== Intracellular metabolites of wild-type Sinorhizobium meliloti in sucrose minimal medium (HILIC negative mode) ==

Sinorhizobium meliloti is a soil bacterium that fixes nitrogen in root nodules of alfalfa and related legumes. Wild-type Rm2011 cells were grown in M9 minimal medium with 10 mM sucrose and collected at five densities spanning exponential and stationary phase. Polar metabolites were extracted with methanol/ethanol/water and analysed by HILIC mass spectrometry in negative mode, which favours acidic compounds such as phosphatidylglycerols and sugar phosphates.

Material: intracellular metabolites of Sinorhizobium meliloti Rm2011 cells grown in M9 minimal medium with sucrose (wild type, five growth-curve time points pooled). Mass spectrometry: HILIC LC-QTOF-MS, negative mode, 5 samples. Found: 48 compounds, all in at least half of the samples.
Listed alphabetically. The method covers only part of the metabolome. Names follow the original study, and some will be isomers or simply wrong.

2,3-Dihydrodipicolinic acid; Adenine; Adenosine; ADP; Alanyl-glutamic acid; cGMP; Deoxyinosine; Diaminopimelic acid; Fumaric acid; Galactosamine; Galactose; Glucose; Glucose 1-phosphate; Glutamic acid; Glutamine; Glutathione; Inosine; Lysine; N-Acetylgalactosamine; N-Acetylglutamic acid; PA 34:1; PA 36:2; Pantothenic acid.
PG 32:0; PG 32:1; PG 33:1; PG 34:0; PG 34:1; PG 34:2; PG 35:2; PG 36:0; PG 36:2; PG 36:3; PG 37:2; PG 38:2; Phenylalanine; Pyroglutamic acid; Serine; Sucrose; Thiamine; Threonine or Homoserine; Trehalose; Tyrosine; UDP-glucose; UDP-N-acetylglucosamine; UMP.
Valine; Xanthine.

The list includes phosphatidylglycerol species, nucleotide sugars such as UDP-glucose and UDP-N-acetylglucosamine, and the lysine-pathway intermediates diaminopimelic acid and dihydrodipicolinate. It also contains the carbon source sucrose and the compatible solute trehalose.